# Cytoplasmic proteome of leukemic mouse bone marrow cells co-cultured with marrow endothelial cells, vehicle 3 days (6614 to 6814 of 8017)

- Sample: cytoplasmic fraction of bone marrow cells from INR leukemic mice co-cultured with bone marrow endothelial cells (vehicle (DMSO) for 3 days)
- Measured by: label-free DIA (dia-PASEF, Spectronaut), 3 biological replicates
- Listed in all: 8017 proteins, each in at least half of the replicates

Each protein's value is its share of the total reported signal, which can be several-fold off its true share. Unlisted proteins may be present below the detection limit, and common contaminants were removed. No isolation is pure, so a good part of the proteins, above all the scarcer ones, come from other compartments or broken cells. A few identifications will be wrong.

| rank | symbol | protein id | protein | share (ppm) | detected in |
| --- | --- | --- | --- | --- | --- |
| 6614 | Agbl5 | Q09M02 | Cytosolic carboxypeptidase-like protein 5 | 2.8 | 3/3 |
| 6615 | Parva | Q9EPC1 | Alpha-parvin | 2.8 | 3/3 |
| 6616 | Cables1 | Q9ESJ1 | CDK5 and ABL1 enzyme substrate 1 | 2.8 | 3/3 |
| 6617 | Mysm1 | Q69Z66 | Deubiquitinase MYSM1 | 2.8 | 3/3 |
| 6618 | Fech | P22315 | Ferrochelatase, mitochondrial | 2.8 | 3/3 |
| 6619 | Chil3 | O35744 | Chitinase-like protein 3 | 2.8 | 3/3 |
| 6620 | Ercc6 | F8VPZ5 | DNA excision repair protein ERCC-6 | 2.8 | 3/3 |
| 6621 | Apoo | Q9DCZ4 | MICOS complex subunit Mic26 | 2.8 | 3/3 |
| 6622 | Tepsin | Q3U3N6 | AP-4 complex accessory subunit Tepsin | 2.8 | 3/3 |
| 6623 | Hacd3 | Q8K2C9 | Very-long-chain (3R)-3-hydroxyacyl-CoA dehydratase 3 | 2.8 | 3/3 |
| 6624 | Nthl1 | O35980 | Endonuclease III-like protein 1 | 2.8 | 3/3 |
| 6625 | Map7 | O88735 | Ensconsin | 2.8 | 3/3 |
| 6626 | Nudt1 | P53368 | Oxidized purine nucleoside triphosphate hydrolase | 2.8 | 3/3 |
| 6627 | Wipf2 | Q6PEV3 | WAS/WASL-interacting protein family member 2 | 2.8 | 3/3 |
| 6628 | Gfm2 | Q8R2Q4 | Ribosome-releasing factor 2, mitochondrial | 2.8 | 3/3 |
| 6629 | Mkrn1 | Q9QXP6 | E3 ubiquitin-protein ligase makorin-1 | 2.8 | 3/3 |
| 6630 | Ptges3l | Q9D9A7 | Putative protein PTGES3L | 2.7 | 3/3 |
| 6631 | Chsy1 | Q6ZQ11 | Chondroitin sulfate synthase 1 | 2.7 | 3/3 |
| 6632 | Mfsd10 | Q9D2V8 | Major facilitator superfamily domain-containing protein 10 | 2.7 | 3/3 |
| 6633 | Ccdc9b | A3KGF9 | Coiled-coil domain-containing protein 9B | 2.7 | 3/3 |
| 6634 | Ung | P97931 | Uracil-DNA glycosylase | 2.7 | 3/3 |
| 6635 | Noct | O35710 | Nocturnin | 2.7 | 3/3 |
| 6636 | Clspn | Q80YR7 | Claspin | 2.7 | 3/3 |
| 6637 | Foxred1 | Q3TQB2 | FAD-dependent oxidoreductase domain-containing protein 1 | 2.7 | 3/3 |
| 6638 | Mnd1 | Q8K396 | Meiotic nuclear division protein 1 homolog | 2.7 | 3/3 |
| 6639 | Vars2 | Q3U2A8 | Valine--tRNA ligase, mitochondrial | 2.7 | 3/3 |
| 6640 | Lias | Q99M04 | Lipoyl synthase, mitochondrial | 2.7 | 3/3 |
| 6641 | Pwwp3b | Q4VA55 | PWWP domain-containing DNA repair factor 3B | 2.7 | 3/3 |
| 6642 | Nfkbil1 | O88995 | NF-kappa-B inhibitor-like protein 1 | 2.7 | 3/3 |
| 6643 | Ptprm | P28828 | Receptor-type tyrosine-protein phosphatase mu | 2.7 | 3/3 |
| 6644 | Nr1h2 | Q60644 | Oxysterols receptor LXR-beta | 2.7 | 3/3 |
| 6645 | Ing5 | Q9D8Y8 | Inhibitor of growth protein 5 | 2.7 | 3/3 |
| 6646 | Sesn3 | Q9CYP7 | Sestrin-3 | 2.7 | 3/3 |
| 6647 | Gpr107 | Q8BUV8 | Protein GPR107 | 2.7 | 3/3 |
| 6648 | Lemd3 | Q9WU40 | Inner nuclear membrane protein Man1 | 2.7 | 3/3 |
| 6649 | Stx3 | Q64704 | Syntaxin-3 | 2.7 | 3/3 |
| 6650 | Resf1 | Q5DTW7 | Retroelement silencing factor 1 | 2.7 | 3/3 |
| 6651 | Vwf | Q8CIZ8 | von Willebrand factor | 2.7 | 3/3 |
| 6652 | Podxl | Q9R0M4 | Podocalyxin | 2.7 | 3/3 |
| 6653 | Ddx51 | Q6P9R1 | ATP-dependent RNA helicase DDX51 | 2.7 | 3/3 |
| 6654 | Snta1 | Q61234 | Alpha-1-syntrophin | 2.7 | 3/3 |
| 6655 | Sla | Q60898 | Src-like-adapter | 2.7 | 3/3 |
| 6656 | Dcakd | Q8BHC4 | Dephospho-CoA kinase domain-containing protein | 2.7 | 3/3 |
| 6657 | Kbtbd8 | Q3UQV5 | Kelch repeat and BTB domain-containing protein 8 | 2.7 | 3/3 |
| 6658 | Bltp2 | Q5SYL3 | Bridge-like lipid transfer protein family member 2 | 2.7 | 3/3 |
| 6659 | Procr | Q64695 | Endothelial protein C receptor | 2.7 | 3/3 |
| 6660 | Tmco1 | Q921L3 | Calcium load-activated calcium channel | 2.7 | 2/3 |
| 6661 | Bnip3l | Q9Z2F7 | BCL2/adenovirus E1B 19 kDa protein-interacting protein 3-like | 2.7 | 3/3 |
| 6662 | Znf574 | Q8BY46 | Zinc finger protein 574 | 2.7 | 3/3 |
| 6663 | Znf143 | O70230 | Zinc finger protein 143 | 2.7 | 3/3 |
| 6664 | Bckdha | P50136 | 2-oxoisovalerate dehydrogenase subunit alpha, mitochondrial | 2.7 | 3/3 |
| 6665 | Lin37 | Q9D8N6 | Protein lin-37 homolog | 2.7 | 3/3 |
| 6666 | Slc25a22 | Q9D6M3 | Mitochondrial glutamate carrier 1 | 2.7 | 2/3 |
| 6667 | Bet1 | O35623 | BET1 homolog | 2.7 | 3/3 |
| 6668 | Maoa | Q64133 | Amine oxidase [flavin-containing] A | 2.7 | 2/3 |
| 6669 | Mrpl10 | Q3TBW2 | Large ribosomal subunit protein uL10m | 2.7 | 3/3 |
| 6670 | Dhodh | O35435 | Dihydroorotate dehydrogenase (quinone), mitochondrial | 2.7 | 3/3 |
| 6671 | Med16 | Q6PGF3 | Mediator of RNA polymerase II transcription subunit 16 | 2.7 | 3/3 |
| 6672 | Yaf2 | Q99LW6 | YY1-associated factor 2 | 2.7 | 3/3 |
| 6673 | Zgpat | Q8VDM1 | Zinc finger CCCH-type with G patch domain-containing protein | 2.7 | 3/3 |
| 6674 | Clcn3 | P51791 | H(+)/Cl(-) exchange transporter 3 | 2.7 | 3/3 |
| 6675 | Ccnd1 | P25322 | G1/S-specific cyclin-D1 | 2.7 | 3/3 |
| 6676 | Dus4l | Q32M08 | tRNA-dihydrouridine(20a/20b) synthase [NAD(P)+]-like | 2.7 | 3/3 |
| 6677 | Mccc1 | Q99MR8 | Methylcrotonoyl-CoA carboxylase subunit alpha, mitochondrial | 2.7 | 3/3 |
| 6678 | Sec62 | Q8BU14 | Translocation protein SEC62 | 2.7 | 3/3 |
| 6679 | Terf1 | P70371 | Telomeric repeat-binding factor 1 | 2.7 | 3/3 |
| 6680 | Wdr20 | Q9D5R2 | WD repeat-containing protein 20 | 2.7 | 3/3 |
| 6681 | Mtg1 | Q8R2R6 | Mitochondrial ribosome-associated GTPase 1 | 2.7 | 3/3 |
| 6682 | Cep68 | Q8C0D9 | Centrosomal protein of 68 kDa | 2.7 | 3/3 |
| 6683 | Sh3bp5 | Q9Z131 | SH3 domain-binding protein 5 | 2.7 | 3/3 |
| 6684 | Mrpl15 | Q9CPR5 | Large ribosomal subunit protein uL15m | 2.7 | 3/3 |
| 6685 | Cyth3 | O08967 | Cytohesin-3 | 2.7 | 3/3 |
| 6686 | Q3TTL0 | Q3TTL0 | Uncharacterized protein C3orf38 homolog | 2.7 | 3/3 |
| 6687 | Stk16 | O88697 | Serine/threonine-protein kinase 16 | 2.7 | 3/3 |
| 6688 | Ca2 | P00920 | Carbonic anhydrase 2 | 2.7 | 3/3 |
| 6689 | Plekho1 | Q9JIY0 | Pleckstrin homology domain-containing family O member 1 | 2.7 | 3/3 |
| 6690 | Mindy4 | Q3UQI9 | Probable ubiquitin carboxyl-terminal hydrolase MINDY-4 | 2.6 | 3/3 |
| 6691 | Ccdc82 | Q6PG04 | Coiled-coil domain-containing protein 82 | 2.6 | 3/3 |
| 6692 | Ormdl1 | Q921I0 | ORM1-like protein 1 | 2.6 | 3/3 |
| 6693 | Vangl1 | Q80Z96 | Vang-like protein 1 | 2.6 | 3/3 |
| 6694 | Fpgs | P48760 | Folylpolyglutamate synthase, mitochondrial | 2.6 | 3/3 |
| 6695 | Arel1 | Q8CHG5 | Apoptosis-resistant E3 ubiquitin protein ligase 1 | 2.6 | 3/3 |
| 6696 | Ice1 | E9Q286 | Little elongation complex subunit 1 | 2.6 | 3/3 |
| 6697 | Cdyl2 | Q9D5D8 | Chromodomain Y-like protein 2 | 2.6 | 3/3 |
| 6698 | Hyal1 | Q91ZJ9 | Hyaluronidase-1 | 2.6 | 3/3 |
| 6699 | Aoah | O35298 | Acyloxyacyl hydrolase | 2.6 | 3/3 |
| 6700 | Emc3 | Q99KI3 | ER membrane protein complex subunit 3 | 2.6 | 3/3 |
| 6701 | Polr3gl | Q8R0C0 | DNA-directed RNA polymerase III subunit RPC7-like | 2.6 | 3/3 |
| 6702 | Gprc5b | Q923Z0 | G-protein coupled receptor family C group 5 member B | 2.6 | 3/3 |
| 6703 | Ifi205a | Q8CGE8 | Interferon-activable protein 205-A | 2.6 | 3/3 |
| 6704 | Zbtb7b | Q64321 | Zinc finger and BTB domain-containing protein 7B | 2.6 | 3/3 |
| 6705 | Emc4 | Q9CZX9 | ER membrane protein complex subunit 4 | 2.6 | 3/3 |
| 6706 | Znf512 | Q69Z99 | Zinc finger protein 512 | 2.6 | 3/3 |
| 6707 | Ubxn2b | Q0KL01 | UBX domain-containing protein 2B | 2.6 | 3/3 |
| 6708 | Agpat5 | Q9D1E8 | 1-acyl-sn-glycerol-3-phosphate acyltransferase epsilon | 2.6 | 3/3 |
| 6709 | Card19 | Q9D1I2 | Caspase recruitment domain-containing protein 19 | 2.6 | 3/3 |
| 6710 | Znf703 | P0CL69 | Zinc finger protein 703 | 2.6 | 3/3 |
| 6711 | Acad10 | Q8K370 | Acyl-CoA dehydrogenase family member 10 | 2.6 | 3/3 |
| 6712 | Ric8b | Q80XE1 | Chaperone Ric-8B | 2.6 | 3/3 |
| 6713 | Clec10a | P49300 | C-type lectin domain family 10 member A | 2.6 | 3/3 |
| 6714 | Rhot1 | Q8BG51 | Mitochondrial Rho GTPase 1 | 2.6 | 3/3 |
| 6715 | Ndufb6 | Q3UIU2 | NADH dehydrogenase [ubiquinone] 1 beta subcomplex subunit 6 | 2.6 | 3/3 |
| 6716 | Gngt2 | Q61017 | Guanine nucleotide-binding protein G(I)/G(S)/G(O) subunit gamma-T2 | 2.6 | 3/3 |
| 6717 | Lmtk2 | Q3TYD6 | Serine/threonine-protein kinase LMTK2 | 2.6 | 3/3 |
| 6718 | Tfcp2 | Q9ERA0 | Alpha-globin transcription factor CP2 | 2.6 | 3/3 |
| 6719 | Ska1 | Q9CPV1 | SKA complex subunit 1 | 2.6 | 3/3 |
| 6720 | Trim35 | Q8C006 | E3 ubiquitin-protein ligase TRIM35 | 2.6 | 3/3 |
| 6721 | Nrm | Q8VC65 | Nurim | 2.6 | 3/3 |
| 6722 | Smc5 | Q8CG46 | Structural maintenance of chromosomes protein 5 | 2.6 | 3/3 |
| 6723 | Mrpl11 | Q9CQF0 | Large ribosomal subunit protein uL11m | 2.6 | 3/3 |
| 6724 | Rbfox2 | Q8BP71 | RNA binding protein fox-1 homolog 2 | 2.6 | 3/3 |
| 6725 | Sft2d3 | Q9CSV6 | Vesicle transport protein SFT2C | 2.6 | 3/3 |
| 6726 | Lin52 | Q8CD94 | Protein lin-52 homolog | 2.6 | 3/3 |
| 6727 | P2rx7 | Q9Z1M0 | P2X purinoceptor 7 | 2.5 | 3/3 |
| 6728 | Lrrc42 | Q8R2U7 | Leucine-rich repeat-containing protein 42 | 2.5 | 3/3 |
| 6729 | Ndufa12 | Q7TMF3 | NADH dehydrogenase [ubiquinone] 1 alpha subcomplex subunit 12 | 2.5 | 3/3 |
| 6730 | Slu7 | Q8BHJ9 | Pre-mRNA-splicing factor SLU7 | 2.5 | 3/3 |
| 6731 | Mrpl51 | Q9CPY1 | Large ribosomal subunit protein mL51 | 2.5 | 3/3 |
| 6732 | Med9 | Q8VCS6 | Mediator of RNA polymerase II transcription subunit 9 | 2.5 | 3/3 |
| 6733 | Gtdc1 | Q8BW56 | tRNA-queuosine alpha-mannosyltransferase | 2.5 | 3/3 |
| 6734 | Slc43a2 | Q8CGA3 | Large neutral amino acids transporter small subunit 4 | 2.5 | 3/3 |
| 6735 | L3mbtl2 | P59178 | Lethal(3)malignant brain tumor-like protein 2 | 2.5 | 3/3 |
| 6736 | B3gntl1 | Q3U129 | Queuosine-tRNA galactosyltransferase | 2.5 | 3/3 |
| 6737 | Nhej1 | Q3KNJ2 | Non-homologous end-joining factor 1 | 2.5 | 3/3 |
| 6738 | Ndufs7 | Q9DC70 | NADH dehydrogenase [ubiquinone] iron-sulfur protein 7, mitochondrial | 2.5 | 3/3 |
| 6739 | Glrx2 | Q923X4 | Glutaredoxin-2, mitochondrial | 2.5 | 3/3 |
| 6740 | Uvssa | Q9D479 | UV-stimulated scaffold protein A | 2.5 | 3/3 |
| 6741 | Decr2 | Q9WV68 | Peroxisomal 2,4-dienoyl-CoA reductase [(3E)-enoyl-CoA-producing] | 2.5 | 3/3 |
| 6742 | Vwa8 | Q8CC88 | von Willebrand factor A domain-containing protein 8 | 2.5 | 3/3 |
| 6743 | Pcgf6 | Q99NA9 | Polycomb group RING finger protein 6 | 2.5 | 3/3 |
| 6744 | Afg3l2 | Q8JZQ2 | Mitochondrial inner membrane m-AAA protease component AFG3L2 | 2.5 | 3/3 |
| 6745 | Rfx7 | F8VPJ6 | DNA-binding protein RFX7 | 2.5 | 3/3 |
| 6746 | Maz | P56671 | Myc-associated zinc finger protein | 2.5 | 3/3 |
| 6747 | Hycc2 | Q8C729 | Hyccin 2 | 2.5 | 3/3 |
| 6748 | Abhd12 | Q99LR1 | Lysophosphatidylserine lipase ABHD12 | 2.5 | 3/3 |
| 6749 | Fhit | O89106 | Bis(5'-adenosyl)-triphosphatase | 2.5 | 3/3 |
| 6750 | Tmem237 | Q3V0J1 | Transmembrane protein 237 | 2.5 | 3/3 |
| 6751 | Thnsl2 | Q80W22 | Threonine synthase-like 2 | 2.5 | 3/3 |
| 6752 | Arln | Q99M08 | Sarcoplasmic/endoplasmic reticulum calcium ATPase regulator ARLN | 2.5 | 3/3 |
| 6753 | Pgm5 | Q8BZF8 | Phosphoglucomutase-like protein 5 | 2.5 | 3/3 |
| 6754 | Utp11 | Q9CZJ1 | Probable U3 small nucleolar RNA-associated protein 11 | 2.5 | 3/3 |
| 6755 | Cep63 | Q3UPP8 | Centrosomal protein of 63 kDa | 2.5 | 3/3 |
| 6756 | Glt8d1 | Q6NSU3 | Glycosyltransferase 8 domain-containing protein 1 | 2.5 | 3/3 |
| 6757 | Rdh5 | O55240 | Retinol dehydrogenase 5 | 2.5 | 3/3 |
| 6758 | Abtb1 | Q99LJ2 | Ankyrin repeat and BTB/POZ domain-containing protein 1 | 2.5 | 3/3 |
| 6759 | Cd300a | Q6SJQ0 | CMRF35-like molecule 8 | 2.5 | 3/3 |
| 6760 | Maged1 | Q9QYH6 | Melanoma-associated antigen D1 | 2.5 | 3/3 |
| 6761 | Smdt1 | Q9DB10 | Essential MCU regulator, mitochondrial | 2.5 | 3/3 |
| 6762 | Mrps23 | Q8VE22 | Small ribosomal subunit protein mS23 | 2.5 | 3/3 |
| 6763 | Tcf19 | Q99KJ5 | Transcription factor 19-like protein | 2.5 | 3/3 |
| 6764 | Tmod1 | P49813 | Tropomodulin-1 | 2.5 | 3/3 |
| 6765 | Parl | Q5XJY4 | Presenilin-associated rhomboid-like protein, mitochondrial | 2.5 | 3/3 |
| 6766 | Pcgf5 | Q3UK78 | Polycomb group RING finger protein 5 | 2.5 | 3/3 |
| 6767 | Stxbp4 | Q9WV89 | Syntaxin-binding protein 4 | 2.5 | 3/3 |
| 6768 | Cd1d1 | P11609 | Antigen-presenting glycoprotein CD1d1 | 2.5 | 3/3 |
| 6769 | Mtf2 | Q02395 | Metal-response element-binding transcription factor 2 | 2.5 | 3/3 |
| 6770 | Klhl20 | Q8VCK5 | Kelch-like protein 20 | 2.4 | 3/3 |
| 6771 | Fam20b | Q8VCS3 | Glycosaminoglycan xylosylkinase | 2.4 | 3/3 |
| 6772 | Birc5 | O70201 | Baculoviral IAP repeat-containing protein 5 | 2.4 | 3/3 |
| 6773 | Cisd1 | Q91WS0 | CDGSH iron-sulfur domain-containing protein 1 | 2.4 | 3/3 |
| 6774 | Cdca7l | Q922M5 | Cell division cycle-associated 7-like protein | 2.4 | 3/3 |
| 6775 | Micu1 | Q8VCX5 | Calcium uptake protein 1, mitochondrial | 2.4 | 3/3 |
| 6776 | Bcar3 | Q9QZK2 | Breast cancer anti-estrogen resistance protein 3 homolog | 2.4 | 3/3 |
| 6777 | Sumf1 | Q8R0F3 | Formylglycine-generating enzyme | 2.4 | 3/3 |
| 6778 | Mpeg1 | A1L314 | Macrophage-expressed gene 1 protein | 2.4 | 3/3 |
| 6779 | Pidd1 | Q9ERV7 | p53-induced death domain-containing protein 1 | 2.4 | 3/3 |
| 6780 | Npat | Q8BMA5 | Protein NPAT | 2.4 | 3/3 |
| 6781 | Tm9sf1 | Q9DBU0 | Transmembrane 9 superfamily member 1 | 2.4 | 3/3 |
| 6782 | B3gat3 | P58158 | Galactosylgalactosylxylosylprotein 3-beta-glucuronosyltransferase 3 | 2.4 | 3/3 |
| 6783 | Fam221a | Q8C790 | Protein FAM221A | 2.4 | 3/3 |
| 6784 | Clcn6 | O35454 | H(+)/Cl(-) exchange transporter 6 | 2.4 | 3/3 |
| 6785 | Btbd10 | Q80X66 | BTB/POZ domain-containing protein 10 | 2.4 | 3/3 |
| 6786 | Usp37 | Q8C0R0 | Ubiquitin carboxyl-terminal hydrolase 37 | 2.4 | 3/3 |
| 6787 | Dnmt3b | O88509 | DNA (cytosine-5)-methyltransferase 3B | 2.4 | 3/3 |
| 6788 | Tgfbi | P82198 | Transforming growth factor-beta-induced protein ig-h3 | 2.4 | 3/3 |
| 6789 | Supv3l1 | Q80YD1 | ATP-dependent RNA helicase SUPV3L1, mitochondrial | 2.4 | 3/3 |
| 6790 | Tor1aip2 | Q8BYU6 | Torsin-1A-interacting protein 2 | 2.4 | 3/3 |
| 6791 | Tgfb1i1 | Q62219 | Transforming growth factor beta-1-induced transcript 1 protein | 2.4 | 3/3 |
| 6792 | Slc25a20 | Q9Z2Z6 | Mitochondrial carnitine/acylcarnitine carrier protein | 2.4 | 3/3 |
| 6793 | Thap4 | Q6P3Z3 | Peroxynitrite isomerase THAP4 | 2.4 | 3/3 |
| 6794 | Them6 | Q80ZW2 | Protein THEM6 | 2.4 | 3/3 |
| 6795 | Metap1d | Q9CPW9 | Methionine aminopeptidase 1D, mitochondrial | 2.4 | 3/3 |
| 6796 | Ift122 | Q6NWV3 | Intraflagellar transport protein 122 homolog | 2.4 | 3/3 |
| 6797 | Hivep1 | Q03172 | Zinc finger protein 40 | 2.4 | 3/3 |
| 6798 | Crat | P47934 | Carnitine O-acetyltransferase | 2.4 | 3/3 |
| 6799 | Ss18l2 | Q9D174 | SS18-like protein 2 | 2.4 | 3/3 |
| 6800 | Pja2 | Q80U04 | E3 ubiquitin-protein ligase Praja-2 | 2.4 | 3/3 |
| 6801 | Tbc1d14 | Q8CGA2 | TBC1 domain family member 14 | 2.4 | 3/3 |
| 6802 | Cebpb | P28033 | CCAAT/enhancer-binding protein beta | 2.4 | 3/3 |
| 6803 | Ptbp2 | Q91Z31 | Polypyrimidine tract-binding protein 2 | 2.4 | 3/3 |
| 6804 | Bnip3 | O55003 | BCL2/adenovirus E1B 19 kDa protein-interacting protein 3 | 2.4 | 3/3 |
| 6805 | Atp9b | P98195 | Probable phospholipid-transporting ATPase IIB | 2.4 | 3/3 |
| 6806 | Cenpu | Q8C4M7 | Centromere protein U | 2.4 | 3/3 |
| 6807 | E2f3 | O35261 | Transcription factor E2F3 | 2.4 | 3/3 |
| 6808 | Purg | Q8R4E6 | Purine-rich element-binding protein gamma | 2.4 | 3/3 |
| 6809 | Tacc2 | Q9JJG0 | Transforming acidic coiled-coil-containing protein 2 | 2.4 | 3/3 |
| 6810 | Pacsin3 | Q99JB8 | Protein kinase C and casein kinase II substrate protein 3 | 2.4 | 3/3 |
| 6811 | Alas1 | Q8VC19 | 5-aminolevulinate synthase, non-specific, mitochondrial | 2.4 | 3/3 |
| 6812 | Hmgcr | Q01237 | 3-hydroxy-3-methylglutaryl-coenzyme A reductase | 2.4 | 3/3 |
| 6813 | Tent4a | Q6PB75 | Terminal nucleotidyltransferase 4A | 2.4 | 3/3 |
| 6814 | Thnsl1 | Q8BH55 | Threonine synthase-like 1 | 2.4 | 3/3 |